## TCDM_08288, Dipeptidyl-peptidase 8-like serine peptidase in Trypanosoma cruzi

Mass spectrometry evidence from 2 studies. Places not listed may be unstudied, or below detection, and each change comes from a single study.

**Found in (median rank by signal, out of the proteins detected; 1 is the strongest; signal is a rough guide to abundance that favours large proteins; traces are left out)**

- cultured cells — #900 of 3700 (1 study)

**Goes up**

- metacyclic trypomastigotes vs epimastigotes — Trypanosoma cruzi Sylvio X10 metacyclic trypomastigotes purified from culture vs Trypanosoma cruzi Sylvio X10 epimastigotes from axenic culture — 2.7× (n=4)
- amastigotes vs epimastigotes — Trypanosoma cruzi Sylvio X10 amastigotes purified from infected H9-C2 cardiomyocyte cultures vs Trypanosoma cruzi Sylvio X10 epimastigotes from axenic culture — 3.9× (n=4)
- cell-derived trypomastigotes vs epimastigotes — Trypanosoma cruzi Sylvio X10 cell culture-derived trypomastigotes from infected H9-C2 cardiomyocyte cultures vs Trypanosoma cruzi Sylvio X10 epimastigotes from axenic culture — 2.2× (n=4)